# Pseudomonas putida Type 1 L-asparaginase (ansA) [Q88QJ6]

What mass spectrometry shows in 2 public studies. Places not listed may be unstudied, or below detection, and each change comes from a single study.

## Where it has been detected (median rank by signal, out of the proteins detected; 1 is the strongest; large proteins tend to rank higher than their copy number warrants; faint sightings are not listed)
  cultured cells	#1700 of 3200 (2 studies, 1200 to 2100)

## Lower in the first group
  Pseudomonas putida KT2440 cells in early exponential growth | 0.2 mM NaF vs no NaF in crcB deletion | 2.1x (n=3)
  Pseudomonas putida KT2440 cells | 50 uM PQQ vs DMSO, start-phase culture | 2.5x (n=4)